**Protein content of small extracellular vesicles from human SKMES1 lung cancer cells under normoxia (1 to 232 of 2090)**

Small extracellular vesicles were collected from the serum-free conditioned medium of SKMES1 cells, a human squamous non-small cell lung cancer line, grown at 21% oxygen. The vesicles were cleared of cells and large vesicles, purified on an iodixanol density gradient and pelleted by ultracentrifugation. Their proteins were then identified by label-free mass spectrometry and ranked by spectral counts.

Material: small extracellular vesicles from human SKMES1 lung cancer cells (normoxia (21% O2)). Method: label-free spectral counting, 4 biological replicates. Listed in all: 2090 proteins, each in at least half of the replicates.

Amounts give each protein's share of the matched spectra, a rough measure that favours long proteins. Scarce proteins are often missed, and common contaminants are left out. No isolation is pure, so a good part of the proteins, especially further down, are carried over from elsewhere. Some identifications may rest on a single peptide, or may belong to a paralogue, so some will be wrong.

• HSPG2; 15000 ppm
• SDCBP; 11000 ppm
• FASN; 10000 ppm
• DYNC1H1; 8700 ppm
• PKM; 8000 ppm
• ITGB1; 7900 ppm
• FLNA; 7500 ppm
• FN1; 7200 ppm
• PRKDC; 6900 ppm
• MYOF; 6900 ppm
• H4C1; 5800 ppm
• AGRN; 5700 ppm
• CLTC; 5500 ppm
• ANPEP; 5300 ppm
• AHNAK; 5000 ppm
• ANXA2; 4900 ppm
• MFGE8; 4500 ppm
• ATP1A1; 4400 ppm
• PDCD6IP; 4300 ppm
• LAMC1; 4300 ppm
• MYH9; 4200 ppm
• LAMA5; 4100 ppm
• GAPDH; 4000 ppm
• ITGA2; 3900 ppm
• IQGAP1; 3900 ppm
• CD109; 3800 ppm
• HSPA8; 3700 ppm
• EGFR; 3700 ppm
• VCP; 3700 ppm
• G6PD; 3600 ppm
• LAMB1; 3600 ppm
• ITGA3; 3600 ppm
• EEF2; 3500 ppm
• PTGFRN; 3300 ppm
• ITGA6; 3300 ppm
• SLC3A2; 3300 ppm
• ANXA5; 3200 ppm
• ACLY; 3200 ppm
• XRCC5; 3200 ppm
• PSMA1; 3100 ppm
• ANXA1; 3100 ppm
• NT5E; 3100 ppm
• PSMD2; 2900 ppm
• EDIL3; 2900 ppm
• PSMA5; 2900 ppm
• GANAB; 2800 ppm
• PSMA6; 2800 ppm
• IGF2R; 2800 ppm
• LGALS3BP; 2800 ppm
• ANXA6; 2700 ppm
• NID2; 2700 ppm
• PSMB2; 2700 ppm
• XRCC6; 2600 ppm
• ENO1; 2600 ppm
• FLNC; 2500 ppm
• PLXNB2; 2500 ppm
• ITGB4; 2500 ppm
• UBR4; 2500 ppm
• VCAN; 2500 ppm
• ITGAV; 2500 ppm
• TLN1; 2400 ppm
• LAMA2; 2400 ppm
• CTNND1; 2300 ppm
• EPHA2; 2300 ppm
• SPTAN1; 2300 ppm
• SPTBN1; 2300 ppm
• PSMA2; 2200 ppm
• PSMA8; 2200 ppm
• MYO1C; 2200 ppm
• CDCP1; 2200 ppm
• CTNNA1; 2200 ppm
• HSPA1B; 2100 ppm
• DIP2B; 2100 ppm
• MELTF; 2100 ppm
• ATIC; 2100 ppm
• ADAM10; 2100 ppm
• PXDN; 2100 ppm
• H3C15; 2100 ppm
• MSN; 2100 ppm
• EPRS1; 2100 ppm
• CCT3; 2100 ppm
• VIM; 2100 ppm
• DOCK10; 2000 ppm
• CCT2; 2000 ppm
• HSP90AB1; 2000 ppm
• PSMB4; 1900 ppm
• PSMD1; 1900 ppm
• TCP1; 1900 ppm
• HSP90AA1; 1900 ppm
• GLG1; 1900 ppm
• UGDH; 1900 ppm
• PSMB7; 1900 ppm
• IARS1; 1900 ppm
• H3C1; 1900 ppm
• SNRNP200; 1900 ppm
• TFRC; 1900 ppm
• CCT5; 1800 ppm
• CCT7; 1800 ppm
• PRPF8; 1800 ppm
• PSMD13; 1800 ppm
• ACTN4; 1800 ppm
• PPIA; 1800 ppm
• LAMA4; 1800 ppm
• DNPEP; 1800 ppm
• CLU; 1800 ppm
• ADGRE5; 1800 ppm
• LAMB2; 1700 ppm
• TGM2; 1700 ppm
• PSMA4; 1700 ppm
• PSMC2; 1700 ppm
• PSMB1; 1700 ppm
• CTNNB1; 1700 ppm
• ACTN1; 1700 ppm
• PSMB5; 1700 ppm
• RPS27A; 1700 ppm
• MYO1B; 1700 ppm
• EPHB2; 1700 ppm
• ALCAM; 1600 ppm
• NRP1; 1600 ppm
• DHX9; 1600 ppm
• EHD1; 1600 ppm
• CD44; 1600 ppm
• EEF1A1; 1600 ppm
• ITGA5; 1600 ppm
• TINAGL1; 1600 ppm
• TSG101; 1500 ppm
• NPC1; 1500 ppm
• SF3B3; 1500 ppm
• MTHFD1; 1500 ppm
• CCT8; 1500 ppm
• CCT4; 1500 ppm
• HNRNPU; 1500 ppm
• RPS3; 1500 ppm
• PSMD11; 1500 ppm
• RACK1; 1500 ppm
• PSMC3; 1500 ppm
• NID1; 1500 ppm
• ATP2B1; 1500 ppm
• PSMC6; 1400 ppm
• THBS1; 1400 ppm
• SLC1A5; 1400 ppm
• CPNE8; 1400 ppm
• COPA; 1400 ppm
• HSPD1; 1400 ppm
• BSG; 1400 ppm
• CYFIP1; 1400 ppm
• TGFBI; 1400 ppm
• NCKAP1; 1400 ppm
• GPC1; 1400 ppm
• DNAJA1; 1400 ppm
• VARS1; 1300 ppm
• HLA-A; 1300 ppm
• LDHA; 1300 ppm
• FLOT1; 1300 ppm
• LMNA; 1300 ppm
• FLOT2; 1300 ppm
• PSMD3; 1300 ppm
• RPL4; 1300 ppm
• ICAM1; 1300 ppm
• PSMB3; 1300 ppm
• PSMA3; 1300 ppm
• PSMB6; 1300 ppm
• ANXA4; 1300 ppm
• TNC; 1300 ppm
• PSMC4; 1300 ppm
• RUVBL2; 1300 ppm
• RAB7A; 1200 ppm
• HNRNPK; 1200 ppm
• KPNB1; 1200 ppm
• EZR; 1200 ppm
• GNAS; 1200 ppm
• EIF3A; 1200 ppm
• NEDD4L; 1200 ppm
• NIBAN2; 1200 ppm
• GNAI2; 1200 ppm
• VCL; 1200 ppm
• LOXL2; 1200 ppm
• LRPPRC; 1200 ppm
• EHD2; 1200 ppm
• CNP; 1200 ppm
• RUVBL1; 1200 ppm
• ATP1B3; 1200 ppm
• H2AZ2; 1200 ppm
• GNB1; 1200 ppm
• AARS1; 1200 ppm
• CAD; 1200 ppm
• PLXNA1; 1200 ppm
• PGK1; 1200 ppm
• GCN1; 1200 ppm
• ANXA7; 1200 ppm
• PFKP; 1200 ppm
• ANXA11; 1200 ppm
• PSMC5; 1200 ppm
• PSMC1; 1200 ppm
• SF3B1; 1200 ppm
• GNAI3; 1200 ppm
• IST1; 1200 ppm
• TTYH3; 1200 ppm
• ATP2B4; 1200 ppm
• STXBP3; 1200 ppm
• NCL; 1100 ppm
• RPS2; 1100 ppm
• MME; 1100 ppm
• ECE1; 1100 ppm
• PSMD12; 1100 ppm
• PAICS; 1100 ppm
• SNAP23; 1100 ppm
• PSMD6; 1100 ppm
• YWHAE; 1100 ppm
• UCHL1; 1100 ppm
• UBA1; 1100 ppm
• RPL7; 1100 ppm
• PRMT1; 1100 ppm
• HSPH1; 1100 ppm
• GSTP1; 1100 ppm
• STOM; 1100 ppm
• EIF3B; 1100 ppm
• PDCD6; 1100 ppm
• PLEC; 1100 ppm
• CPM; 1100 ppm
• VPS37B; 1100 ppm
• TSPAN4; 1000 ppm
• CD81; 1000 ppm
• GPRC5C; 1000 ppm
• MVB12B; 1000 ppm
• IGSF3; 1000 ppm
• ALDOA; 1000 ppm
• RPS3A; 1000 ppm
• DARS1; 1000 ppm
• RPL6; 1000 ppm
• CD63; 1000 ppm
• CCT6A; 1000 ppm

Syntenin-1 and programmed cell death 6-interacting protein (ALIX), which are central to exosome biogenesis, rank near the top alongside integrins, tetraspanin partners such as PTGFRN, and annexins. Basement-membrane and matrix proteins (perlecan, agrin, laminins, fibronectin, nidogen-2) are prominent, as is common for vesicles isolated from conditioned medium. Some of these may be co-purifying extracellular matrix rather than strictly vesicle cargo. Values are each protein's share of all spectral counts in the sample, not absolute amounts.